== Bacteroides thetaiotaomicron Outer membrane protein (BT_4481) ==

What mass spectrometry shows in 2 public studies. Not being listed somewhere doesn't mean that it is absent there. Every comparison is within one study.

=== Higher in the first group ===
outer membrane vesicles from cultures of Bacteroides thetaiotaomicron VPI-5482; glucose-6-phosphate dehydrogenase (BT1221) deletion vs wild type: quantified only in G6PDH deletion (n=5)
whole cells of Bacteroides thetaiotaomicron VPI-5482; rokA (glucokinase) deletion vs wild type: quantified only in Δglk (n=5)
whole cells of Bacteroides thetaiotaomicron VPI-5482; rokA deletion in ppGpp0 background vs ppGpp0 alone: quantified only in Δglk ppGpp0 (n=6)